# Small-molecule content of mouse heart after saline infusion, without irradiation

Hearts were taken from adult mice that had received intravenous saline, the vehicle control for iron dextran infusion, and were not irradiated. The tissue was extracted with cold methanol, acetonitrile and water, and polar metabolites were measured by reversed-phase LC-MS in positive ion mode. These animals are the untreated reference in a study of how whole-body gamma irradiation and transfusion-like iron overload alter organ metabolism.

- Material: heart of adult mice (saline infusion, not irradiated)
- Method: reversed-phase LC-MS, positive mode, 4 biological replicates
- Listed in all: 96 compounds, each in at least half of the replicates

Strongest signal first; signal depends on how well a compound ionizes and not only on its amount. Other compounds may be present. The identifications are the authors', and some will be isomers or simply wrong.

1. Carnitine
2. Hypoxanthine
3. Glutamine
4. Alanine
5. 5-Oxoproline
6. Choline
7. Glutamic acid
8. Leucine or Isoleucine
9. Nicotinamide
10. CAR 2:0
11. Valine
12. Glutathione
13. Inosine
14. Proline
15. Methionine
16. Adenine
17. Adenosine
18. Phenylalanine
19. Lysine
20. AMP
21. 5-Hydroxyisouric acid
22. Tyrosine
23. Xanthine
24. Aspartic acid
25. Acetylcholine
26. Threonine
27. Creatinine
28. CAR 4:0;DC
29. Citrulline
30. Histidine
31. Phosphocreatine
32. CoA 18:2
33. CAR 6:0
34. Arginine
35. CAR 4:0
36. Glycine
37. CAR 3:0
38. Dimethylglycine
39. Serine
40. CAR 16:0
41. NAD+
42. Picolinic acid
43. CAR 14:0
44. Tryptophan
45. Guanosine
46. CAR 4:0;OH
47. CAR 18:1
48. CAR 14:1
49. Asparagine
50. CAR 8:0
51. Hypotaurine
52. Anthranilic acid
53. CAR 12:0
54. N-Acetylornithine
55. CAR 16:1
56. CAR 5:0;OH
57. CAR 20:4
58. Cytidine
59. Guanine
60. Ornithine
61. Thymidine
62. CAR 18:0
63. Cytosine
64. CAR 18:2;OH
65. Guanidoacetic acid
66. NADH
67. 5,6-Dihydrouracil
68. CAR 10:1
69. CAR 12:1
70. S-Adenosylhomocysteine
71. 6-Phosphogluconic acid
72. Indole-3-acetaldehyde
73. ADP-ribose
74. Cysteinylglycine
75. GMP
76. Carnosine
77. Epinephrine
78. Pyridoxamine 5'-phosphate
79. S-Adenosylmethionine
80. Spermidine
81. Indoxyl
82. Argininosuccinic acid
83. Indole-3-acetic acid
84. CAR 5:1
85. Indole
86. Pantetheine 4'-phosphate
87. CAR 8:1
88. Sphingosine
89. N-Methylethanolamine phosphate
90. Allantoic acid
91. FMN
92. Homocarnosine
93. UMP
94. 6-Hydroxykynurenic acid
95. Putrescine
96. gamma-Glutamylputrescine | detected in 3 of 4

Free carnitine and acetylcarnitine (CAR 2:0) rank high, as expected for a heart that relies heavily on fatty acid oxidation. Hypoxanthine and inosine are prominent while phosphocreatine is low. That pattern usually reflects breakdown of high-energy phosphates and adenine nucleotides between excision and freezing, so these levels may not match the living heart.